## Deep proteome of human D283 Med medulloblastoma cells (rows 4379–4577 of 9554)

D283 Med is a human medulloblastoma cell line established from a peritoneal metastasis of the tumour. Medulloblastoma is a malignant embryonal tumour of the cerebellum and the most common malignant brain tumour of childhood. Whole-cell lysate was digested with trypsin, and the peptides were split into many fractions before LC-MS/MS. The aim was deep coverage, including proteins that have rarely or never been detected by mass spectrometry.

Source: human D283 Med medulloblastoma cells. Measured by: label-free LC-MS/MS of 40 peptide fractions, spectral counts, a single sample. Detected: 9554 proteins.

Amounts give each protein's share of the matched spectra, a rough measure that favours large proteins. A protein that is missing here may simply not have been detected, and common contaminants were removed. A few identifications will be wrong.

| gene name | accession | description | amount (ppm) |
| --- | --- | --- | --- |
| PIBF1 | Q8WXW3 | Progesterone-induced-blocking factor 1 | 59 |
| CASKIN1 | Q8WXD9 | Caskin-1 | 59 |
| ASCC2 | Q9H1I8 | Activating signal cointegrator 1 complex subunit 2 | 59 |
| KANSL2 | Q9H9L4 | KAT8 regulatory NSL complex subunit 2 | 59 |
| AP5M1 | Q9H0R1 | AP-5 complex subunit mu-1 | 59 |
| PARP12 | Q9H0J9 | Protein mono-ADP-ribosyltransferase PARP12 | 59 |
| MRPS17 | Q9Y2R5 | Small ribosomal subunit protein uS17m | 59 |
| MRPL40 | Q9NQ50 | Large ribosomal subunit protein mL40 | 59 |
| SMN1 | Q16637 | Survival motor neuron protein | 59 |
| LRIG3 | Q6UXM1 | Leucine-rich repeats and immunoglobulin-like domains protein 3 | 59 |
| ARHGAP19 | Q14CB8 | Rho GTPase-activating protein 19 | 59 |
| MANEAL | Q5VSG8 | Glycoprotein endo-alpha-1,2-mannosidase-like protein | 59 |
| ATF7IP | Q6VMQ6 | Activating transcription factor 7-interacting protein 1 | 59 |
| HSPA12A | O43301 | Heat shock 70 kDa protein 12A | 59 |
| KLC2 | Q9H0B6 | Kinesin light chain 2 | 59 |
| ZMYM6 | O95789 | Zinc finger MYM-type protein 6 | 59 |
| EFR3A | Q14156 | Protein EFR3 homolog A | 59 |
| FNBP4 | Q8N3X1 | Formin-binding protein 4 | 59 |
| JADE3 | Q92613 | Protein Jade-3 | 59 |
| CLK1 | P49759 | Dual specificity protein kinase CLK1 | 59 |
| KPNA3 | O00505 | Importin subunit alpha-4 | 59 |
| MEX3D | Q86XN8 | RNA-binding protein MEX3D | 59 |
| TANGO6 | Q9C0B7 | Transport and Golgi organization protein 6 homolog | 59 |
| COMMD9 | Q9P000 | COMM domain-containing protein 9 | 59 |
| MRPS23 | Q9Y3D9 | Small ribosomal subunit protein mS23 | 59 |
| SENP1 | Q9P0U3 | Sentrin-specific protease 1 | 59 |
| TARBP2 | Q15633 | RISC-loading complex subunit TARBP2 | 59 |
| ZC3HC1 | Q86WB0 | Zinc finger C3HC-type protein 1 | 59 |
| PRPF40B | Q6NWY9 | Pre-mRNA-processing factor 40 homolog B | 59 |
| CRTAP | O75718 | Cartilage-associated protein | 59 |
| PRKAR1A | P10644 | cAMP-dependent protein kinase type I-alpha regulatory subunit | 59 |
| HROB | Q8N3J3 | Homologous recombination OB-fold protein | 59 |
| FNTA | P49354 | Protein farnesyltransferase/geranylgeranyltransferase type-1 subunit alpha | 59 |
| ANKS6 | Q68DC2 | Ankyrin repeat and SAM domain-containing protein 6 | 57 |
| MIB1 | Q86YT6 | E3 ubiquitin-protein ligase MIB1 | 57 |
| DENND6A | Q8IWF6 | Protein DENND6A | 57 |
| FIGNL1 | Q6PIW4 | Fidgetin-like protein 1 | 57 |
| ITGB5 | P18084 | Integrin beta-5 | 57 |
| SHTN1 | A0MZ66 | Shootin-1 | 57 |
| PGP | A6NDG6 | Glycerol-3-phosphate phosphatase | 57 |
| BIN1 | O00499 | Myc box-dependent-interacting protein 1 | 57 |
| ATG13 | O75143 | Autophagy-related protein 13 | 57 |
| APPL2 | Q8NEU8 | DCC-interacting protein 13-beta | 57 |
| CCDC6 | Q16204 | Coiled-coil domain-containing protein 6 | 57 |
| LOXL4 | Q96JB6 | Lysyl oxidase homolog 4 | 57 |
| SHROOM3 | Q8TF72 | Protein Shroom3 | 57 |
| KDM4A | O75164 | Lysine-specific demethylase 4A | 57 |
| CNPY2 | Q9Y2B0 | Protein canopy homolog 2 | 57 |
| YY2 | O15391 | Transcription factor YY2 | 57 |
| NFKB2 | Q00653 | Nuclear factor NF-kappa-B p100 subunit | 57 |
| ANKRD11 | Q6UB99 | Ankyrin repeat domain-containing protein 11 | 57 |
| XYLT1 | Q86Y38 | Xylosyltransferase 1 | 57 |
| LMTK2 | Q8IWU2 | Serine/threonine-protein kinase LMTK2 | 57 |
| ITM2B | Q9Y287 | Integral membrane protein 2B | 57 |
| THAP9 | Q9H5L6 | DNA transposase THAP9 | 57 |
| EPB41 | P11171 | Protein 4.1 | 57 |
| LOXL2 | Q9Y4K0 | Lysyl oxidase homolog 2 | 57 |
| SORT1 | Q99523 | Sortilin | 57 |
| EEF2K | O00418 | Eukaryotic elongation factor 2 kinase | 57 |
| PACSIN2 | Q9UNF0 | Protein kinase C and casein kinase substrate in neurons protein 2 | 57 |
| COQ8B | Q96D53 | Atypical kinase COQ8B, mitochondrial | 57 |
| SRFBP1 | Q8NEF9 | Serum response factor-binding protein 1 | 57 |
| PM20D2 | Q8IYS1 | Xaa-Arg dipeptidase | 57 |
| RPS6KB1 | P23443 | Ribosomal protein S6 kinase beta-1 | 57 |
| TRIM27 | P14373 | Zinc finger protein RFP | 57 |
| ILKAP | Q9H0C8 | Integrin-linked kinase-associated serine/threonine phosphatase 2C | 57 |
| PBX2 | P40425 | Pre-B-cell leukemia transcription factor 2 | 57 |
| DNAJC1 | Q96KC8 | DnaJ homolog subfamily C member 1 | 57 |
| MMAB | Q96EY8 | Corrinoid adenosyltransferase MMAB | 57 |
| RAB39A | Q14964 | Ras-related protein Rab-39A | 57 |
| PPHLN1 | Q8NEY8 | Periphilin-1 | 57 |
| MRPS35 | P82673 | Small ribosomal subunit protein mS35 | 57 |
| RPS21 | P63220 | Small ribosomal subunit protein eS21 | 57 |
| RALB | P11234 | Ras-related protein Ral-B | 57 |
| GPR89B | P0CG08 | Golgi pH regulator B | 57 |
| RPRD1A | Q96P16 | Regulation of nuclear pre-mRNA domain-containing protein 1A | 57 |
| CSNK1D | P48730 | Casein kinase I isoform delta | 57 |
| AGPAT5 | Q9NUQ2 | 1-acyl-sn-glycerol-3-phosphate acyltransferase epsilon | 57 |
| RAB33B | Q9H082 | Ras-related protein Rab-33B | 57 |
| NHP2 | Q9NX24 | H/ACA ribonucleoprotein complex subunit 2 | 57 |
| SPON2 | Q9BUD6 | Spondin-2 | 57 |
| NDUFA6 | P56556 | NADH dehydrogenase [ubiquinone] 1 alpha subcomplex subunit 6 | 57 |
| SLC7A1 | P30825 | High affinity cationic amino acid transporter 1 | 57 |
| KCTD20 | Q7Z5Y7 | BTB/POZ domain-containing protein KCTD20 | 57 |
| ZSCAN2 | Q7Z7L9 | Zinc finger and SCAN domain-containing protein 2 | 57 |
| SUPT20H | Q8NEM7 | Transcription factor SPT20 homolog | 57 |
| TSEN34 | Q9BSV6 | tRNA-splicing endonuclease subunit Sen34 | 57 |
| CTTNBP2NL | Q9P2B4 | CTTNBP2 N-terminal-like protein | 57 |
| GGA2 | Q9UJY4 | ADP-ribosylation factor-binding protein GGA2 | 57 |
| TOMM34 | Q15785 | Mitochondrial import receptor subunit TOM34 | 57 |
| ZBTB5 | O15062 | Zinc finger and BTB domain-containing protein 5 | 57 |
| FEM1B | Q9UK73 | Protein fem-1 homolog B | 57 |
| ABHD17B | Q5VST6 | Alpha/beta hydrolase domain-containing protein 17B | 57 |
| MAIP1 | Q8WWC4 | m-AAA protease-interacting protein 1, mitochondrial | 57 |
| SLC23A2 | Q9UGH3 | Solute carrier family 23 member 2 | 57 |
| TRIOBP | Q9H2D6 | TRIO and F-actin-binding protein | 57 |
| NCDN | Q9UBB6 | Neurochondrin | 57 |
| FMNL2 | Q96PY5 | Formin-like protein 2 | 57 |
| KPNA4 | O00629 | Importin subunit alpha-3 | 57 |
| HDGF | P51858 | Hepatoma-derived growth factor | 57 |
| ZC3H18 | Q86VM9 | Zinc finger CCCH domain-containing protein 18 | 57 |
| NKAP | Q8N5F7 | NF-kappa-B-activating protein | 57 |
| RAD17 | O75943 | Cell cycle checkpoint protein RAD17 | 57 |
| PPFIBP1 | Q86W92 | Liprin-beta-1 | 57 |
| FKBP7 | Q9Y680 | Peptidyl-prolyl cis-trans isomerase FKBP7 | 57 |
| MAP4K2 | Q12851 | Mitogen-activated protein kinase kinase kinase kinase 2 | 57 |
| DGKZ | Q13574 | Diacylglycerol kinase zeta | 57 |
| SPRYD4 | Q8WW59 | SPRY domain-containing protein 4 | 57 |
| METTL17 | Q9H7H0 | Ribosome assembly protein METTL17, mitochondrial | 57 |
| HECA | Q9UBI9 | Headcase protein homolog | 57 |
| ELOC | Q15369 | Elongin-C | 57 |
| C19orf47 | Q8N9M1 | Uncharacterized protein C19orf47 | 57 |
| PLD3 | Q8IV08 | 5'-3' exonuclease PLD3 | 57 |
| MED28 | Q9H204 | Mediator of RNA polymerase II transcription subunit 28 | 57 |
| OGFR | Q9NZT2 | Opioid growth factor receptor | 57 |
| COL19A1 | Q14993 | Collagen alpha-1(XIX) chain | 57 |
| HPF1 | Q9NWY4 | Histone PARylation factor 1 | 57 |
| HMG20B | Q9P0W2 | SWI/SNF-related matrix-associated actin-dependent regulator of chromatin subfamily E member 1-related | 57 |
| TRIM4 | Q9C037 | E3 ubiquitin-protein ligase TRIM4 | 56 |
| KLHL7 | Q8IXQ5 | Kelch-like protein 7 | 56 |
| KHDC4 | Q7Z7F0 | KH homology domain-containing protein 4 | 56 |
| GALNT17 | Q6IS24 | Polypeptide N-acetylgalactosaminyltransferase 17 | 56 |
| VPS53 | Q5VIR6 | Vacuolar protein sorting-associated protein 53 homolog | 56 |
| GBE1 | Q04446 | 1,4-alpha-glucan-branching enzyme | 56 |
| ZNF850 | A8MQ14 | Zinc finger protein 850 | 56 |
| GLMN | Q92990 | Glomulin | 56 |
| TTF1 | Q15361 | Transcription termination factor 1 | 56 |
| SNX8 | Q9Y5X2 | Sorting nexin-8 | 56 |
| ZCCHC4 | Q9H5U6 | rRNA N(6)-adenosine-methyltransferase ZCCHC4 | 56 |
| STUB1 | Q9UNE7 | E3 ubiquitin-protein ligase CHIP | 56 |
| ZDHHC18 | Q9NUE0 | Palmitoyltransferase ZDHHC18 | 56 |
| ABHD15 | Q6UXT9 | Protein ABHD15 | 56 |
| WDR45B | Q5MNZ6 | WD repeat domain phosphoinositide-interacting protein 3 | 56 |
| BNIP1 | Q12981 | Vesicle transport protein SEC20 | 56 |
| WDR4 | P57081 | tRNA (guanine-N(7)-)-methyltransferase non-catalytic subunit WDR4 | 56 |
| BLVRA | P53004 | Biliverdin reductase A | 56 |
| DUSP3 | P51452 | Dual specificity protein phosphatase 3 | 56 |
| AK4 | P27144 | Adenylate kinase 4, mitochondrial | 56 |
| MEX3C | Q5U5Q3 | RNA-binding E3 ubiquitin-protein ligase MEX3C | 56 |
| MINPP1 | Q9UNW1 | Multiple inositol polyphosphate phosphatase 1 | 56 |
| APOBEC3B | Q9UH17 | DNA dC->dU-editing enzyme APOBEC-3B | 56 |
| KHNYN | O15037 | Protein KHNYN | 56 |
| SERPING1 | P05155 | Plasma protease C1 inhibitor | 56 |
| MPP1 | Q00013 | 55 kDa erythrocyte membrane protein | 56 |
| ILK | Q13418 | Scaffold protein ILK | 56 |
| ZKSCAN3 | Q9BRR0 | Zinc finger protein with KRAB and SCAN domains 3 | 56 |
| ITFG2 | Q969R8 | KICSTOR complex protein ITFG2 | 56 |
| SSH1 | Q8WYL5 | Protein phosphatase Slingshot homolog 1 | 56 |
| AGPAT4 | Q9NRZ5 | 1-acyl-sn-glycerol-3-phosphate acyltransferase delta | 56 |
| XYLT2 | Q9H1B5 | Xylosyltransferase 2 | 56 |
| ASF1B | Q9NVP2 | Histone chaperone ASF1B | 56 |
| TTL | Q8NG68 | Tubulin--tyrosine ligase | 56 |
| ALG9 | Q9H6U8 | Alpha-1,2-mannosyltransferase ALG9 | 56 |
| BRD8 | Q9H0E9 | Bromodomain-containing protein 8 | 56 |
| NFATC2IP | Q8NCF5 | NFATC2-interacting protein | 56 |
| MRPL21 | Q7Z2W9 | Large ribosomal subunit protein bL21m | 56 |
| ALKBH5 | Q6P6C2 | RNA demethylase ALKBH5 | 56 |
| C8orf82 | Q6P1X6 | UPF0598 protein C8orf82 | 56 |
| MLLT6 | P55198 | Protein AF-17 | 56 |
| CLK2 | P49760 | Dual specificity protein kinase CLK2 | 56 |
| MLLT3 | P42568 | Protein AF-9 | 56 |
| ATF2 | P15336 | Cyclic AMP-dependent transcription factor ATF-2 | 56 |
| ACTL6B | O94805 | Actin-like protein 6B | 56 |
| DCP2 | Q8IU60 | m7GpppN-mRNA hydrolase | 56 |
| DTNA | Q9Y4J8 | Dystrobrevin alpha | 56 |
| GMDS | O60547 | GDP-mannose 4,6 dehydratase | 56 |
| GRB10 | Q13322 | Growth factor receptor-bound protein 10 | 56 |
| TAF3 | Q5VWG9 | Transcription initiation factor TFIID subunit 3 | 56 |
| CEP85 | Q6P2H3 | Centrosomal protein of 85 kDa | 56 |
| MMAA | Q8IVH4 | Methylmalonic aciduria type A protein, mitochondrial | 56 |
| LCORL | Q8N3X6 | Ligand-dependent nuclear receptor corepressor-like protein | 56 |
| CSGALNACT2 | Q8N6G5 | Chondroitin sulfate N-acetylgalactosaminyltransferase 2 | 56 |
| SPOUT1 | Q5T280 | 28S rRNA (uridine-N(3))-methyltransferase | 56 |
| HPCAL1 | P37235 | Hippocalcin-like protein 1 | 56 |
| DNAJC3 | Q13217 | DnaJ homolog subfamily C member 3 | 56 |
| GPAT4 | Q86UL3 | Glycerol-3-phosphate acyltransferase 4 | 56 |
| NT5DC3 | Q86UY8 | 5'-nucleotidase domain-containing protein 3 | 56 |
| ABHD11 | Q8NFV4 | sn-1-specific diacylglycerol lipase ABHD11 | 56 |
| ABHD5 | Q8WTS1 | 1-acylglycerol-3-phosphate O-acyltransferase ABHD5 | 56 |
| ESS2 | Q96DF8 | Splicing factor ESS-2 homolog | 56 |
| WDR89 | Q96FK6 | WD repeat-containing protein 89 | 56 |
| FBRSL1 | Q9HCM7 | Fibrosin-1-like protein | 56 |
| POLK | Q9UBT6 | DNA polymerase kappa | 56 |
| ZNF518B | Q9C0D4 | Zinc finger protein 518B | 56 |
| VAV2 | P52735 | Guanine nucleotide exchange factor VAV2 | 56 |
| TMEM132C | Q8N3T6 | Transmembrane protein 132C | 56 |
| IFITM3 | Q01628 | Interferon-induced transmembrane protein 3 | 56 |
| NTMT1 | Q9BV86 | N-terminal Xaa-Pro-Lys N-methyltransferase 1 | 56 |
| NCKAP5L | Q9HCH0 | Nck-associated protein 5-like | 56 |
| RBSN | Q9H1K0 | Rabenosyn-5 | 56 |
| IFT81 | Q8WYA0 | Intraflagellar transport protein 81 homolog | 56 |
| CNKSR3 | Q6P9H4 | Connector enhancer of kinase suppressor of ras 3 | 56 |
| NCOA1 | Q15788 | Nuclear receptor coactivator 1 | 56 |
| KCNB1 | Q14721 | Potassium voltage-gated channel subfamily B member 1 | 56 |
| NAB1 | Q13506 | NGFI-A-binding protein 1 | 56 |
| MTM1 | Q13496 | Myotubularin | 56 |
| GRK2 | P25098 | Beta-adrenergic receptor kinase 1 | 56 |
| RPA2 | P15927 | Replication protein A 32 kDa subunit | 56 |
| AP3S2 | P59780 | AP-3 complex subunit sigma-2 | 56 |